Title: PF3D7_0707200 (Uncharacterized protein) in Plasmodium falciparum

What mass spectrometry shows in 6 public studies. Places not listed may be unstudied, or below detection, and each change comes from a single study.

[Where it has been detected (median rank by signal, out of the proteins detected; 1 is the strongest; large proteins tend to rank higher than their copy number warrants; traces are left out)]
* gametocytes	no. 1300 of 4300 (1 study)
* asexual blood stage (Plasmodium falciparum with Homo sapiens)	no. 2000 of 5900 (1 study)
* cultured cells	no. 2100 of 3800 (2 studies, 1900 to 2200)

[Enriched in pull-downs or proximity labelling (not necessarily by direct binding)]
* H4K5acK8acK12ac peptide vs unmodified peptide, in histone H4 tail peptide pull-downs from nuclear extract of mixed-stage asexual Plasmodium falciparum 3D7 parasites: 230x (n=4)
* PhIL1-BirA-GFP with biotin vs wild-type 3D7 with biotin, in streptavidin pull-downs from Plasmodium falciparum PfPhIL1-BirA-GFP blood-stage parasites vs streptavidin pull-downs from Plasmodium falciparum 3D7 blood-stage parasites: 2.5x (n=2)
* PfSAMS-GFP-BirA pull-down vs wild-type NF54 control pull-down, in streptavidin pull-downs from schizont-stage Plasmodium falciparum NF54 parasites cultured in human erythrocytes: quantified only in PfSAMS BioID (n=3)